## Chaetomium thermophilum CTHT_0014390, Nascent polypeptide-associated complex subunit beta

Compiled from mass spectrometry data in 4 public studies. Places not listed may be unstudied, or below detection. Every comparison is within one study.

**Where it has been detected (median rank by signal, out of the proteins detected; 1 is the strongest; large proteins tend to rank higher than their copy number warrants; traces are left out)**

- cultured cells: no. 51 of 5000 (1 study)
- mycelium: no. 460 of 3700 (1 study)

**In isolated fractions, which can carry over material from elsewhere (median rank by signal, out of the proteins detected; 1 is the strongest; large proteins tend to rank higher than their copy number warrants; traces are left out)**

- cultured cells, high-molecular-weight SEC fractions: no. 360 of 3000 (1 study)

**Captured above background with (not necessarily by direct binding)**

- IgG-Sepharose TAP pull-outs from mycelium of Chaetomium thermophilum; Naa15 pull-down vs untagged wild-type control: 5x (n=3)